== N-Butyrylisoleucine ==

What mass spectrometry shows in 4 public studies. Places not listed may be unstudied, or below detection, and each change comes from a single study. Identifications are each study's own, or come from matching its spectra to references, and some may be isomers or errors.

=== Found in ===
  cecal contents (Mus musculus) [2 studies]
  stomach contents (Mus musculus) [1 study]
  mid small intestine contents (Mus musculus) [1 study]
  distal small intestine contents (Mus musculus) [1 study]
  colon contents (Mus musculus) [1 study]
  rumen fluid (Ovis aries) [1 study]
  feces (microbial community with Homo sapiens) [1 study]